Mus musculus Lysyl oxidase homolog 2 (Loxl2) [P58022]

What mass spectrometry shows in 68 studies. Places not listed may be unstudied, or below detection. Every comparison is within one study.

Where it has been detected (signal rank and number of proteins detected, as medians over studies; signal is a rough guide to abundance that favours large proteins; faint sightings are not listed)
- lung fibroblasts | rank 300 of 7100 (1 study)
- nucleus pulposus | rank 320 of 4300 (1 study)
- pulmonary artery smooth muscle cells | rank 930 of 2200 (1 study)
- TtT/GF cells | rank 1100 of 2000 (1 study)
- cortical astrocytes | rank 2300 of 6500 (1 study)
- E0771 cells | rank 2200 of 6000 (1 study)
- lymph node fibroblastic reticular cells | rank 1600 of 2800 (1 study)
- pancreatic cancer organoids | rank 2400 of 5100 (1 study)
- embryonic fibroblasts | rank 2800 of 6400 (9 studies, middle half 2100 to 3500)
- colon (Mus musculus with Citrobacter rodentium) | rank 2500 of 4700 (1 study)
- skeletal muscle | rank 2300 of 3700 (1 study)
- pericytes | rank 2700 of 5000 (1 study)
- MEF cells | rank 2800 of 5100 (1 study)
- thoracic aorta | rank 3700 of 7900 (1 study)
- skin fibroblasts | rank 3100 of 5400 (1 study)
- heart | rank 3100 of 4900 (1 study)
- pancreatic islets | rank 3800 of 7200 (2 studies, 3700 to 3900)
- iKras PDAC cells | rank 3300 of 5100 (1 study)
- cardiac outflow tract | rank 3800 of 6200 (1 study)
- sciatic nerve | rank 4200 of 7100 (2 studies, 4100 to 4300)
- somites | rank 4500 of 7500 (1 study)
- MIN6 cells | rank 4800 of 8300 (1 study)
- kidney glomerulus | rank 5000 of 8800 (1 study)
- lung | rank 4400 of 6700 (2 studies, 2900 to 5900)
- podocytes | rank 4600 of 7400 (1 study)
- posterior presomitic mesoderm | rank 4600 of 7400 (1 study)
- fibroblasts | rank 4900 of 7900 (1 study)
- anterior presomitic mesoderm | rank 4900 of 7500 (1 study)
- glomeruli | rank 5900 of 9700 (1 study)

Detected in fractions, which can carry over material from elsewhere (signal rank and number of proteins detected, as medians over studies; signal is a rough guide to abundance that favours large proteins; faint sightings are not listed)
- pancreatic ductal adenocarcinoma cells, integrin adhesion complexes | rank 59 of 420 (1 study)
- SCLC cells, extracellular vesicles | rank 160 of 2300 (1 study)
- Engelbreth-Holm-Swarm sarcoma, extracellular matrix | rank 160 of 1600 (1 study)
- pancreatic stellate cells, culture medium | rank 74 of 260 (1 study)
- dermal fibroblasts, culture medium | rank 110 of 510 (3 studies, 73 to 120)
- dermal microvascular endothelial cells, extracellular vesicles | rank 330 of 3300 (1 study)
- Matrigel, extracellular matrix | rank 120 of 460 (1 study)
- astrocytes, culture medium | rank 460 of 3400 (1 study)
- pancreatic cancer cells, culture medium | rank 490 of 2800 (1 study)
- reprogrammed hepatocytes, culture medium | rank 400 of 1700 (1 study)

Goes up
- trametinib plus nintedanib (7 days) vs untreated [secreted proteins in concentrated culture supernatant of mouse 9091 pancreatic cancer cells]: 2× (n=3)
- Compound 27 Elovl1 inhibitor (5 days) vs vehicle [cytoplasmic fraction of bone marrow cells from INR leukemic mice co-cultured with bone marrow endothelial cells]: 2.2× (n=3)
- Compound 27 Elovl1 inhibitor (7 days) vs vehicle [membrane fraction of bone marrow cells from INR leukemic mice co-cultured with bone marrow endothelial cells]: 2.1× (n=3)
- T-cadherin siRNA vs control siRNA [C2C12 mouse myotubes]: 1.8× (n=4)
- wild-type C. rodentium-attached cells (6 dpi) vs uninfected [EpCAM+ colonic epithelial cells sorted from distal colon of C57BL/6 mice]: 1.7× (n=3)
- spared nerve injury vs sham, 10 days after surgery [L3-5 dorsal root ganglia of 4-week-old male mice]: 1.5× (n=6)
- spared nerve injury vs sham, 10 days after surgery [L3-5 dorsal root ganglia of 12-week-old female mice]: 1.6× (n=6)
- CYLD-deficient vs wild-type, day 3 of reprogramming [mouse embryonic fibroblasts and early iPSC colonies during reprogramming with Yamanaka factors]: 5× (n=3)
- CYLD-deficient vs wild-type, day 4 of reprogramming [mouse embryonic fibroblasts and early iPSC colonies during reprogramming with Yamanaka factors]: 2× (n=3)
- 10 µM remdesivir vs infected DMSO control [mouse H2.35 liver epithelial cells]: 8.6× (n=3)
- heterozygous Chchd10 mutant knock-in vs wild type [heart tissue of mice]: 1.3× (n=4)
- AAV wild-type Rbm20 vs PBS, in wild-type mice [hearts of mice]: 2× (n=4)
- TGFB1 vs untreated, in wild-type hepatocytes [conditioned medium (secretome) of cultured wild-type mouse hepatocytes]: 1.5× (n=4)
- ischemia-reperfusion injury vs sham, both on control diet [kidney of male mice]: 2.2× (n=3)
- ischemia-reperfusion injury vs sham, both on methionine-deprived diet [kidney of male mice]: 2.3× (n=3)
- anti-THSD7A IgG vs control IgG, in wild-type mice [isolated glomeruli of mice]: 1.8× (n=7)
- CDAHFD vs regular chow [liver of mice]: 2× (n=6)
- bleomycin-induced fibrosis at day 28 vs healthy day 0 [lung tissue of mice]: 2.8× (n=4)
- bleomycin (21 days) vs PBS, in wild type [lung of adult C57BL/6J mice]: 1.9× (n=3)
- increased flexion loading (Ca3-6) vs normal loading (Ca6-9), in Sdc4 knockout mice [nucleus pulposus tissue from caudal intervertebral discs of mice]: 1.7× (n=3)
- smooth muscle-specific LRP1 knockout vs wild type [superior mesenteric artery of 14-week-old mice]: quantified only in LRP1 knockout (n=4)

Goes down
- miR-199a-3p mimic vs control mimic [conditioned medium of cultured primary mouse cardiac non-myocytes]: 3.5× (n=8)
- oxaliplatin (25 uM, 48 h) vs vehicle [cultured dorsal root ganglion explants of adult wild-type mice]: 2.2× (n=4)
- day 3 vs day 0 of reprogramming, wild-type [mouse embryonic fibroblasts and early iPSC colonies during reprogramming with Yamanaka factors]: 4.2× (n=3)
- 200 nM halofuginone (5 h) vs untreated, in eIF2α S/S cells [mouse embryonic fibroblasts with wild-type eIF2α (S/S)]: 1.4× (n=2)
- 200 nM halofuginone (5 h) vs untreated, in eIF2α A/A cells [mouse embryonic fibroblasts with non-phosphorylatable eIF2α (S51A, A/A)]: 1.5× (n=2)
- Lonp1 siRNA knockdown (48 h) vs non-targeting siRNA [immortalized mouse embryonic fibroblasts]: quantified only in control (n=3)
- Clpp knockout plus Lonp1 knockdown vs control [immortalized mouse embryonic fibroblasts]: quantified only in control (n=3)
- Lonp1 siRNA knockdown vs non-targeting siRNA, both in Clpp knockout cells [immortalized mouse embryonic fibroblasts]: quantified only in CLPP KO (n=3)
- 1.5 mM IMT (48 h) vs untreated control [mouse embryonic fibroblasts]: 3.3× (n=4)
- medium from Atg7 knockout adipocytes vs medium from wild type adipocytes, both on high-fat diet [medium conditioned for 24 h by gonadal white adipose tissue adipocytes from high-fat-diet-fed mice]: 2.8× (n=4)
- MHV-A59 infection vs uninfected, both with DMSO vehicle [mouse H2.35 liver epithelial cells]: 9.6× (n=3)
- Adh5 knockout vs wild type, both bleomycin-treated [lung of adult C57BL/6J mice]: 1.4× (n=3)
- 450 mOsm/l medium vs 350 mOsm/l control, both at 37 °C [quiescent primary lung fibroblasts from mice, grown to confluence in culture]: 1.9× (n=2)
- 32 °C vs 37 °C, both in 350 mOsm/l medium [quiescent primary lung fibroblasts from mice, grown to confluence in culture]: 1.4× (n=2)
- Ndufs4 knockout vs non-targeting control [allograft tumors of mouse melanoma cells grown in C57BL/6 mice]: 1.6× (n=4)
- BB94 vs DMSO [conditioned medium of cultured pancreatic cancer cells derived from KPCP mouse tumors]: 1.5× (n=3)
- beta-cell Vps41 knockout vs floxed control [pancreatic islets of female mice]: 1.7× (n=3)
- siRNA knockdown vs negative control siRNA [cultured NG2-positive pericytes from mouse skin]: 1.7× (n=3)

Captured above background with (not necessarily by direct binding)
- 3XFLAG-YAP pull-down vs 3XFLAG-Ruby pull-down [anti-FLAG pull-downs from conditionally immortalized mouse podocytes (hsMPs) expressing 3XFLAG-tagged protein]: quantified only in YAP bait (n=5)